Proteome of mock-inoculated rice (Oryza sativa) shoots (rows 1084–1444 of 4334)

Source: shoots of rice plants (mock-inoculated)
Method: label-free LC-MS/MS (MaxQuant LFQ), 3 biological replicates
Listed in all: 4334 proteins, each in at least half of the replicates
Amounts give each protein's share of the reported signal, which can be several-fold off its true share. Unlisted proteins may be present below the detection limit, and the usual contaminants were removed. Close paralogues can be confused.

1084. Os08g0519400, Os08g0519400 protein [130 ppm]
1085. Os03g0790900, Probable aldehyde oxidase 2 [130 ppm]
1086. Os04g0513000, Os04g0513000 protein [130 ppm]
1087. Os03g0122200, Large ribosomal subunit protein uL11c [130 ppm]
1088. rps3, Small ribosomal subunit protein uS3c [130 ppm]
1089. LOC_Os10g23100, Os10g0377400 protein [130 ppm]
1090. Os08g0459300, Os08g0459300 protein [130 ppm]
1091. LOC_Os12g08770, Photosystem I reaction center subunit N, chloroplastic [130 ppm]
1092. GATB, Glutamyl-tRNA(Gln) amidotransferase subunit B, chloroplastic/mitochondrial [130 ppm]
1093. Os12g0568800, Os12g0568800 protein [130 ppm]
1094. LOC_Os03g55280, aspartate-semialdehyde dehydrogenase [130 ppm]
1095. Os02g0171100, Glyceraldehyde-3-phosphate dehydrogenase [130 ppm]
1096. PURA2, Adenylosuccinate synthetase 2, chloroplastic [130 ppm]
1097. BIP131, Proton pump-interactor BIP131 [130 ppm]
1098. Os03g0112101, Os03g0112101 protein [130 ppm]
1099. UXS-5, UDP-glucuronate decarboxylase [130 ppm]
1100. Os01g0693800, threonine synthase [130 ppm]
1101. LOC_Os03g16690, Os03g0274000 protein [130 ppm]
1102. Os05g0150800, Os05g0150800 protein [130 ppm]
1103. PDIL2-2, Protein disulfide isomerase-like 2-2 [130 ppm]
1104. Os06g0264300, Ubiquitin receptor RAD23 [130 ppm]
1105. Os04g0542900, Os04g0542900 protein [130 ppm]
1106. LOC_Os03g34040, Small ribosomal subunit protein uS5c [130 ppm]
1107. Os08g0549300, Acyl carrier protein [130 ppm]
1108. Os09g0338400, cysteine desulfurase [130 ppm]
1109. LOC_Os03g06740, Glutathione reductase [130 ppm]
1110. LOC_Os03g41510, Os03g0611200 protein [130 ppm]
1111. Os04g0602500, Pectin acetylesterase [130 ppm]
1112. LOC_Os03g47940, GDSL-like Lipase/Acylhydrolase family protein, expressed [130 ppm]
1113. DAPF, Diaminopimelate epimerase, chloroplastic [130 ppm]
1114. Os05g0108600, Cysteine protease CP1 [130 ppm]
1115. rpl14, Large ribosomal subunit protein uL14c [130 ppm]
1116. Os03g0694000/Os03g0693900/Os03g0693800, Germin-like protein 3-6 [130 ppm]
1117. Os06g0731800, Clathrin light chain 2 [130 ppm]
1118. 24K23.3, glucose-6-phosphate 1-epimerase [130 ppm]
1119. Os06g0104300, Os06g0104300 protein [130 ppm]
1120. Os02g0800000, Os02g0800000 protein [130 ppm]
1121. RAF1, Rubisco accumulation factor 1, chloroplastic [130 ppm]
1122. Os04g0430700, Os04g0430700 protein [130 ppm]
1123. ARD2, Acireductone dioxygenase 2 [120 ppm]
1124. LOC_Os03g62370, Os03g0840200 protein [120 ppm]
1125. Os12g0640600, carotenoid 9,10-dioxygenase [120 ppm]
1126. MSBP1, Membrane steroid-binding protein 1 [120 ppm]
1127. Os01g0106300, Os01g0106300 protein [120 ppm]
1128. Os08g0564300, Os08g0564300 protein [120 ppm]
1129. Os02g0321900, Ribosomal protein [120 ppm]
1130. Os05g0543400, Os05g0543400 protein [120 ppm]
1131. LOC_Os03g18510, Eukaryotic translation initiation factor 2 alpha subunit family protein, expressed [120 ppm]
1132. Os08g0242700, ACT domain-containing protein DS12, chloroplastic [120 ppm]
1133. LOC_Os03g15870, Large ribosomal subunit protein uL4c [120 ppm]
1134. KIN14L, Kinesin-like protein KIN-14L [120 ppm]
1135. LOC_Os03g25960, Os03g0376600 protein [120 ppm]
1136. Os01g0143800, Os01g0143800 protein [120 ppm]
1137. Os10g0442600, Os10g0442600 protein [120 ppm]
1138. Os11g0175900, Os11g0175900 protein [120 ppm]
1139. Os01g0966000, Os01g0966000 protein [120 ppm]
1140. LOC_Os12g16410, Isoflavone reductase, putative, expressed [120 ppm]
1141. Os02g0714600, Ribose-phosphate pyrophosphokinase 4 [120 ppm]
1142. Os01g0207400, Os01g0207400 protein [120 ppm]
1143. Os09g0297100, Os09g0297100 protein [120 ppm]
1144. ARG1, Arginase 1, mitochondrial [120 ppm]
1145. LOC_Os11g29190, Small ribosomal subunit protein uS7c [120 ppm]
1146. OGK1, glycerol kinase [120 ppm]
1147. Os04g0499300, Eukaryotic translation initiation factor isoform 4G-1 [120 ppm]
1148. LOC_Os10g33230, Os10g0470900 protein [120 ppm]
1149. Os02g0687900, Os02g0687900 protein [120 ppm]
1150. atpE, ATP synthase epsilon chain, chloroplastic [120 ppm]
1151. LOC_Os12g13390, Aspartyl aminopeptidase, putative, expressed [120 ppm]
1152. UMPS1, Uridine 5'-monophosphate synthase [120 ppm]
1153. Os01g0736900, Reticulon-like protein [120 ppm]
1154. Os08g0200300, Photosystem II 10 kDa polypeptide, chloroplastic [120 ppm]
1155. Os03g0784700, Ferredoxin--NADP reductase, root isozyme, chloroplastic [120 ppm]
1156. Os01g0799900, Os01g0799900 protein [120 ppm]
1157. Os04g0447800, Glutamate decarboxylase [120 ppm]
1158. NCL1, Sodium/calcium exchanger NCL1 [120 ppm]
1159. Os02g0308400, Os02g0308400 protein [120 ppm]
1160. TPR1, Protein TPR1 [120 ppm]
1161. ACBP2, Acyl-CoA-binding domain-containing protein 2 [120 ppm]
1162. BGLU6, Beta-glucosidase 6 [120 ppm]
1163. LOC_Os12g32986, Hsp90 protein, expressed [120 ppm]
1164. Os03g0268000, Serine/threonine-protein phosphatase PP1 [120 ppm]
1165. Os02g0750100, Os02g0750100 protein [120 ppm]
1166. Os11g0189600, Parkeol synthase [120 ppm]
1167. Os08g0137400, Os08g0137400 protein [120 ppm]
1168. Os01g0214600, Os01g0214600 protein [120 ppm]
1169. Os06g0699900, 26S proteasome non-ATPase regulatory subunit 2 homolog [120 ppm]
1170. rps8, Small ribosomal subunit protein uS8c [120 ppm]
1171. LOC_Os11g01600, Macrophage migration inhibitory factor family protein, expressed [110 ppm]
1172. Os05g0501700, Os05g0501700 protein [110 ppm]
1173. Os01g0528800, Os01g0528800 protein [110 ppm]
1174. Os05g0150900, Histidine--tRNA ligase, cytoplasmic [110 ppm]
1175. Os04g0227500, Os04g0227500 protein [110 ppm]
1176. Os02g0781400, 20 kDa chaperonin, chloroplastic [110 ppm]
1177. LOC_Os03g13730, Translocase of chloroplast [110 ppm]
1178. Os10g0436800, NAD(P)H dehydrogenase (quinone) [110 ppm]
1179. LOC_Os03g04970, Chaperonin [110 ppm]
1180. Os11g0546000, Os11g0546000 protein [110 ppm]
1181. LOC_Os03g18180, Os03g0292800 protein [110 ppm]
1182. Os02g0175600, Os02g0175600 protein [110 ppm]
1183. Os02g0520800, Cytochrome b-c1 complex subunit Rieske, mitochondrial [110 ppm]
1184. TUBB8, Tubulin beta-8 chain [110 ppm]
1185. Os01g0175000, Os01g0175000 protein [110 ppm]
1186. LOC_Os03g11530, Purple acid phosphatase [110 ppm]
1187. COX6b-1, Cytochrome c oxidase subunit 6b [110 ppm]
1188. BSK3, Probable serine/threonine-protein kinase BSK3 [110 ppm]
1189. Cht1, Chitinase 1 [110 ppm]
1190. OST1A, Dolichyl-diphosphooligosaccharide--protein glycosyltransferase subunit 1A [110 ppm]
1191. CFBP1, Fructose-1,6-bisphosphatase, cytosolic [110 ppm]
1192. Os02g0126700, Small nuclear ribonucleoprotein E [110 ppm]
1193. LOC_Os10g38700, Glutathione S-transferase [110 ppm]
1194. Os06g0258900, Os06g0258900 protein [110 ppm]
1195. Os08g0435900, Chlorophyll a-b binding protein, chloroplastic [110 ppm]
1196. LOC_Os03g22880, Nucleolar protein 56 [110 ppm]
1197. Os05g0536400, Os05g0536400 protein [110 ppm]
1198. LOC_Os03g17010, Os03g0278300 protein [110 ppm]
1199. Os02g0608600, Os02g0608600 protein [110 ppm]
1200. GASR2, Gibberellin stimulated transcript related protein 2 [110 ppm]
1201. Os01g0543100, Peroxidase [110 ppm]
1202. LOC_Os03g32170, Os03g0436400 protein [110 ppm]
1203. Os01g0150000, Os01g0150000 protein [110 ppm]
1204. LOC_Os03g62700, non-specific protein-tyrosine kinase [110 ppm]
1205. Os08g0401800, phospholipase D [110 ppm]
1206. LOC_Os10g08930, 40S ribosomal protein S20, putative, expressed [110 ppm]
1207. CAD1, Probable cinnamyl alcohol dehydrogenase 1 [110 ppm]
1208. Os08g0558000, Os08g0558000 protein [110 ppm]
1209. Os02g0792800, Os02g0792800 protein [110 ppm]
1210. Os02g0616100, Os02g0616100 protein [110 ppm]
1211. Os09g0567366, Os09g0567366 protein [110 ppm]
1212. BSL2, Serine/threonine-protein phosphatase BSL2 homolog [110 ppm]
1213. LOC_Os11g18570, Cytochrome P450 family protein, expressed [110 ppm]
1214. Os02g0643500, Os02g0643500 protein [110 ppm]
1215. tom1, Os02g0697300 protein [110 ppm]
1216. Os02g0195500, Os02g0195500 protein [110 ppm]
1217. Os09g0315700, phosphoenolpyruvate carboxylase [110 ppm]
1218. Os01g0971500, Os01g0971500 protein [110 ppm]
1219. RPL5, Large ribosomal subunit protein uL5c [110 ppm]
1220. Os01g0128400, Os01g0128400 protein [110 ppm]
1221. LOC_Os12g01200, non-specific serine/threonine protein kinase [110 ppm]
1222. LOC_Os03g56300, NADH-ubiquinone oxidoreductase 23 kDa subunit, mitochondrial, putative, expressed [110 ppm]
1223. Os09g0258600, Os09g0258600 protein [110 ppm]
1224. Os04g0445200, Os04g0445200 protein [110 ppm]
1225. CBP1, Serine carboxypeptidase 1 [110 ppm]
1226. PDIL5-2, Protein disulfide isomerase-like 5-2 [110 ppm]
1227. Os09g0467200, glutathione transferase [110 ppm]
1228. Os07g0204900, Zeta-carotene desaturase [110 ppm]
1229. Os09g0533900, Endoglucanase 24 [110 ppm]
1230. OST3, Probable dolichyl-diphosphooligosaccharide--protein glycosyltransferase subunit 3 [110 ppm]
1231. RSZ21A/RSZ23, Serine/arginine-rich splicing factor RSZ21A [110 ppm]
1232. Os03g0800700, Thioredoxin H2-2 [110 ppm]
1233. HDH, Histidinol dehydrogenase, chloroplastic [110 ppm]
1234. P0686E09.32-2, Os01g0617900 protein [110 ppm]
1235. Os02g0797700, Transmembrane 9 superfamily member [110 ppm]
1236. Os09g0127800, Coatomer subunit alpha-3 [110 ppm]
1237. LS, 6,7-dimethyl-8-ribityllumazine synthase [110 ppm]
1238. Os03g0801600, Os03g0801600 protein [110 ppm]
1239. Os02g0137200, Large ribosomal subunit protein uL3c [110 ppm]
1240. Os07g0406300, Glucose-6-phosphate 1-dehydrogenase [110 ppm]
1241. MTK1/MTK2, Methylthioribose kinase 1 [100 ppm]
1242. Os11g0562100, Terpene cyclase/mutase family member [100 ppm]
1243. Os09g0375000, phosphopyruvate hydratase [100 ppm]
1244. Os03g0405900, Probable nucleoredoxin 1-2 [100 ppm]
1245. LOC_Os12g03190, Homoserine dehydrogenase [100 ppm]
1246. Os01g0611000, Os01g0611000 protein [100 ppm]
1247. Os02g0102900, 60 kDa chaperonin beta subunit [100 ppm]
1248. LOC_Os03g16950, 33 kDa secretory protein, putative, expressed [100 ppm]
1249. EXPB2, Expansin-B2 [100 ppm]
1250. LOC_Os03g15740, Calcium-binding EF hand family protein, putative, expressed [100 ppm]
1251. ACBP6, Acyl-CoA-binding domain-containing protein 6 [100 ppm]
1252. Os12g0608600, Sulfurtransferase [100 ppm]
1253. PSB28, Photosystem II reaction center PSB28 protein, chloroplastic [100 ppm]
1254. Os02g0639900, Thioredoxin M1, chloroplastic [100 ppm]
1255. Os01g0829800, Malate dehydrogenase [100 ppm]
1256. Os01g0752200, 3-hydroxyisobutyryl-CoA hydrolase [100 ppm]
1257. PP2A1, Serine/threonine-protein phosphatase PP2A-1 catalytic subunit [100 ppm]
1258. LOC_Os03g03600, Fasciclin-like arabinogalactan protein 8, putative, expressed [100 ppm]
1259. Os09g0247700, Auxin transport protein BIG [100 ppm]
1260. LOC_Os03g22950, Acyl carrier protein [100 ppm]
1261. LOC_Os03g09020, Os03g0189600 protein [100 ppm]
1262. Os09g0474300, Os09g0474300 protein [100 ppm]
1263. MSI1, Histone-binding protein MSI1 [100 ppm]
1264. PDS, 15-cis-phytoene desaturase, chloroplastic/chromoplastic [100 ppm]
1265. Os07g0608500, 30S ribosomal protein S3, chloroplastic [100 ppm]
1266. Os11g0433500, Protein transport protein SEC23 [100 ppm]
1267. Os01g0896500, Os01g0896500 protein [100 ppm]
1268. LOC_Os03g14280, Clp amino terminal domain containing protein, expressed [100 ppm]
1269. Os11g0291500, Os11g0291500 protein [100 ppm]
1270. THI1, Thiamine thiazole synthase, chloroplastic [100 ppm]
1271. Os08g0225000, 3-hydroxyacyl-[acyl-carrier-protein] dehydratase [100 ppm]
1272. Os06g0610800, Os06g0610800 protein [100 ppm]
1273. Smt2-1, 24-methylenesterol C-methyltransferase 2 [100 ppm]
1274. Os08g0299000, Os08g0299000 protein [100 ppm]
1275. Os02g0109100, Diphosphomevalonate decarboxylase [100 ppm]
1276. Os07g0114400, Casein kinase II subunit alpha [100 ppm]
1277. LOC_Os03g31170, uridine nucleosidase [100 ppm]
1278. LOC_Os03g13380, Transmembrane 9 superfamily member [100 ppm]
1279. Os06g0696600, Xyloglucan endotransglucosylase/hydrolase [100 ppm]
1280. Os07g0599000, Os07g0599000 protein [100 ppm]
1281. VIPP1, Membrane-associated protein VIPP1, chloroplastic [100 ppm]
1282. Os06g0113900, Os06g0113900 protein [100 ppm]
1283. Os01g0933900, glutathione transferase [100 ppm]
1284. SCAMP2, Secretory carrier-associated membrane protein 2 [100 ppm]
1285. CEBIP, Chitin elicitor-binding protein [100 ppm]
1286. Os01g0691700, Serine/threonine-protein phosphatase [99 ppm]
1287. Os01g0600000, Os01g0600000 protein [99 ppm]
1288. LOC_Os11g38650, Glycosyltransferase [99 ppm]
1289. LOC_Os10g41710, Chloroplast chaperonin 10, putative, expressed [99 ppm]
1290. RPE, Ribulose-phosphate 3-epimerase, chloroplastic [98 ppm]
1291. DBB1, DNA damage-binding protein 1 [98 ppm]
1292. Os02g0122800, Os02g0122800 protein [98 ppm]
1293. Os01g0839700, E2 ubiquitin-conjugating enzyme [98 ppm]
1294. SEC10, Exocyst complex component 5 [98 ppm]
1295. Os05g0541900, Os05g0541900 protein [98 ppm]
1296. Os01g0172800, Os01g0172800 protein [97 ppm]
1297. Os01g0837500, RuvB-like helicase [97 ppm]
1298. Os04g0533000/Os02g0641800, DEAD-box ATP-dependent RNA helicase 6 [97 ppm]
1299. Os12g0632700, Malate dehydrogenase, glyoxysomal [97 ppm]
1300. Os12g0107700, Os12g0107700 protein [97 ppm]
1301. Os02g0497700, Os02g0497700 protein [96 ppm]
1302. Os09g0326900, Os09g0326900 protein [96 ppm]
1303. Os01g0814900, NADH-cytochrome b5 reductase [96 ppm]
1304. Os01g0667200, persulfide dioxygenase [96 ppm]
1305. LOC_Os12g37710, Os12g0564400 protein [96 ppm]
1306. Os01g0710700, Phospholipase A1-II 5 [96 ppm]
1307. srp54-1, Signal recognition particle 54 kDa protein [95 ppm]
1308. LOC_Os10g06720, Aldose 1-epimerase [95 ppm]
1309. GTPBP, Os03g0819900 protein [95 ppm]
1310. Aldh2a, Mitochondrial aldehyde dehydrogenase ALDH2a [95 ppm]
1311. CPK13, Calcium-dependent protein kinase 13 [95 ppm]
1312. LOC_Os03g58840, Os03g0803000 protein [95 ppm]
1313. Os05g0395000, Os05g0395000 protein [95 ppm]
1314. CSN5, COP9 signalosome complex subunit 5 [95 ppm]
1315. LOC_Os03g19680, Enoyl-CoA hydratase/isomerase family protein, expressed [95 ppm]
1316. LOC_Os03g59610, Os03g0810800 protein [95 ppm]
1317. Os06g0655100, D-3-phosphoglycerate dehydrogenase [94 ppm]
1318. Os01g0805300, Os01g0805300 protein [94 ppm]
1319. Os06g0220000, Os06g0220000 protein [94 ppm]
1320. Os04g0403500, Os04g0403500 protein [94 ppm]
1321. LOC_Os12g08830, Os12g0190200 protein [94 ppm]
1322. Os03g0101600, Probable quinone oxidoreductase [94 ppm]
1323. Os03g0858100, Os03g0858100 protein [94 ppm]
1324. FOR1, Polygalacturonase inhibitor 1 [94 ppm]
1325. Os07g0162900, Os07g0162900 protein [94 ppm]
1326. LOC_Os10g26130, phenylalanine--tRNA ligase [94 ppm]
1327. Os02g0820400, Os02g0820400 protein [94 ppm]
1328. CESA1, Probable cellulose synthase A catalytic subunit 1 [UDP-forming] [94 ppm]
1329. Os09g0551600, HMG type nucleosome/chromatin assembly factor [94 ppm]
1330. Os07g0159800, Os07g0159800 protein [94 ppm]
1331. LOC_Os03g12020, 50S ribosomal protein L15, chloroplast, putative, expressed [94 ppm]
1332. Os09g0557800, Transmembrane 9 superfamily member [93 ppm]
1333. FLO7, 2-oxoadipate dioxygenase/decarboxylase, chloroplastic/amyloplastic [93 ppm]
1334. C4HL, Trans-cinnamate 4-monooxygenase [93 ppm]
1335. Os06g0711900, Os06g0711900 protein [93 ppm]
1336. PYL10, Abscisic acid receptor PYL10 [93 ppm]
1337. Os07g0551400, Os07g0551400 protein [92 ppm]
1338. CPK24, Calcium-dependent protein kinase 24 [92 ppm]
1339. Os10g0508000, Os10g0508000 protein [92 ppm]
1340. LOC_Os03g21460, hydroxyacylglutathione hydrolase [92 ppm]
1341. NMCP1B, Nuclear matrix constituent protein 1b [92 ppm]
1342. Os07g0222300, Eukaryotic translation initiation factor 3 subunit E [92 ppm]
1343. GER8, Germin-like protein 1-3 [92 ppm]
1344. Os09g0571400, Peptidyl-prolyl cis-trans isomerase [92 ppm]
1345. Os07g0621300, Os07g0621300 protein [92 ppm]
1346. Os02g0826500, Os02g0826500 protein [92 ppm]
1347. Os09g0525900, RHOMBOID-like protein [91 ppm]
1348. LOC_Os11g38260, Harpin binding protein 1, putative, expressed [91 ppm]
1349. Os06g0186900, RuvB-like helicase [91 ppm]
1350. Os10g0403700, Os10g0403700 protein [91 ppm]
1351. Os07g0148800, Os07g0148800 protein [91 ppm]
1352. Os06g0247800, dynamin GTPase [91 ppm]
1353. Os05g0388600, Os05g0388600 protein [91 ppm]
1354. Os10g0467600, Eukaryotic translation initiation factor isoform 4E-2 [91 ppm]
1355. AGO1A, Protein argonaute 1A [90 ppm]
1356. Os01g0681900, Glutamate synthase 1 [NADH], chloroplastic [90 ppm]
1357. LOC_Os03g40010, Expressed protein [90 ppm]
1358. LOC_Os10g42100, Pyruvate kinase [90 ppm]
1359. Os09g0327400, glucose-6-phosphate 1-epimerase [90 ppm]
1360. Os09g0509000, Os09g0509000 protein [90 ppm]
1361. LOC_Os03g45720, Glyoxalase family protein, expressed [90 ppm]
1362. Os09g0548200, Os09g0548200 protein [90 ppm]
1363. LOC_Os11g07830, Dirigent protein [90 ppm]
1364. LOC_Os11g41130, Os11g0629200 protein [90 ppm]
1365. Os03g0134300, ATP phosphoribosyltransferase, chloroplastic [89 ppm]
1366. LOC_Os03g52490, Expressed protein [89 ppm]
1367. Os05g0337400, Os05g0337400 protein [89 ppm]
1368. LOC_Os10g37230, Expressed protein [89 ppm]
1369. Os08g0102100, Nicalin [89 ppm]
1370. SUS6, Sucrose synthase 6 [89 ppm]
1371. Os05g0516800, Os05g0516800 protein [89 ppm]
1372. Os01g0534900, Os01g0534900 protein [89 ppm]
1373. LOC_Os03g63390, Plantacyanin [89 ppm]
1374. MPK1, Mitogen-activated protein kinase 1 [89 ppm]
1375. Os01g0279200, COP9 signalosome complex subunit 2 [89 ppm]
1376. LOC_Os12g37590, Prefoldin subunit 3 [89 ppm]
1377. Os02g0175800, Os02g0175800 protein [88 ppm]
1378. LOC_Os03g15900, Os03g0265700 protein [88 ppm]
1379. rpl16, Large ribosomal subunit protein uL16c [88 ppm]
1380. Y14A, RNA-binding protein Y14A [88 ppm]
1381. Os05g0304600, Lipoxygenase [88 ppm]
1382. Os09g0343200, Os09g0343200 protein [88 ppm]
1383. Os05g0548100, Os05g0548100 protein [88 ppm]
1384. RPL30, Large ribosomal subunit protein eL30 [88 ppm]
1385. Os01g0888500, phosphoribosylformylglycinamidine synthase [88 ppm]
1386. Os05g0147500, Os05g0147500 protein [88 ppm]
1387. Os02g0741500, Os02g0741500 protein [88 ppm]
1388. LOC_Os10g33680, EF hand family protein, expressed [88 ppm]
1389. LOC_Os03g19930, Adenylosuccinate lyase [87 ppm]
1390. Os02g0202500, Os02g0202500 protein [87 ppm]
1391. PFK, ATP-dependent 6-phosphofructokinase [87 ppm]
1392. SDH5, Succinate dehydrogenase subunit 5, mitochondrial [87 ppm]
1393. LOC_Os12g06020, Dcp1-like decapping family protein, expressed [87 ppm]
1394. Os07g0642200, Os07g0642200 protein [87 ppm]
1395. ERG3, Elicitor-responsive protein 3 [87 ppm]
1396. rps11, Mitochondrial ribosomal protein S11 [87 ppm]
1397. UAH, Ureidoglycolate hydrolase [86 ppm]
1398. Os06g0264800, Os06g0264800 protein [86 ppm]
1399. Os02g0131700, Os02g0131700 protein [86 ppm]
1400. Os01g0210600, Os01g0210600 protein [86 ppm]
1401. LOC_Os11g05556, signal-recognition-particle GTPase [86 ppm]
1402. Os08g0511900, Os08g0511900 protein [86 ppm]
1403. Os06g0160600, Os06g0160600 protein [86 ppm]
1404. Os05g0432400, Os05g0432400 protein [86 ppm]
1405. Os02g0102700, Small nuclear ribonucleoprotein Sm D3 [85 ppm]
1406. Os08g0158500, Os08g0158500 protein [85 ppm]
1407. PURA1, Adenylosuccinate synthetase 1, chloroplastic [85 ppm]
1408. LOC_Os03g14690, V-type proton ATPase subunit a [85 ppm]
1409. Os04g0382300, Os04g0382300 protein [85 ppm]
1410. Os07g0163800, ubiquitinyl hydrolase 1 [85 ppm]
1411. Os07g0645000, Os07g0645000 protein [85 ppm]
1412. Os09g0133200, Os09g0133200 protein [85 ppm]
1413. LOC_Os03g03830, EF hand family protein, expressed [85 ppm]
1414. CPK8, Calcium-dependent protein kinase 8 [84 ppm]
1415. Os03g0246800, Os03g0246800 protein [84 ppm]
1416. psbH, Photosystem II reaction center protein H [84 ppm]
1417. Os02g0122000, Histone deacetylase complex subunit SAP18 [84 ppm]
1418. Os08g0555200, Transmembrane 9 superfamily member [83 ppm]
1419. Os04g0398500, Cytochrome b-c1 complex subunit Rieske, mitochondrial [83 ppm]
1420. LOC_Os11g19210, Glycosyl hydrolase family 3 C terminal domain containing protein, expressed [83 ppm]
1421. Os01g0624000, Neutral ceramidase [83 ppm]
1422. BSL1, Serine/threonine-protein phosphatase BSL1 homolog [83 ppm]
1423. LOC_Os10g31780, NAD dependent epimerase/dehydratase family protein, expressed [83 ppm]
1424. LOC_Os03g10060, Small ribosomal subunit protein uS10c [83 ppm]
1425. OSK3/OSK4, Serine/threonine protein kinase OSK3 [83 ppm]
1426. Os08g0109200, Os08g0109200 protein [83 ppm]
1427. LOC_Os03g51250, Adenylyl cyclase-associated protein [82 ppm]
1428. Os04g0311400, Os04g0311400 protein [82 ppm]
1429. RBP-P, RNA-binding protein P [82 ppm]
1430. LOC_Os10g35520, Epoxide hydrolase, putative, expressed [82 ppm]
1431. Os02g0608900, Os02g0608900 protein [82 ppm]
1432. Os04g0531900, Os04g0531900 protein [82 ppm]
1433. Os02g0125700, Os02g0125700 protein [82 ppm]
1434. Os05g0277500, Germin-like protein 5-1 [81 ppm]
1435. Os04g0350100, Cysteine proteinase inhibitor 10 [81 ppm]
1436. OST1B, Dolichyl-diphosphooligosaccharide--protein glycosyltransferase subunit 1B [81 ppm]
1437. P0618H09.20-1, Os07g0675000 protein [81 ppm]
1438. Os04g0626400, Os04g0626400 protein [81 ppm]
1439. LOC_Os12g29550, Expressed protein [81 ppm]
1440. Os01g0197200, DEAD-box ATP-dependent RNA helicase 20 [81 ppm]
1441. LOC_Os12g35360, Os12g0538900 protein [81 ppm]
1442. Os02g0816500, Tubulin-specific chaperone A [81 ppm]
1443. Os03g0407000, Os03g0407000 protein [80 ppm]
1444. Os07g0613200, Os07g0613200 protein [80 ppm]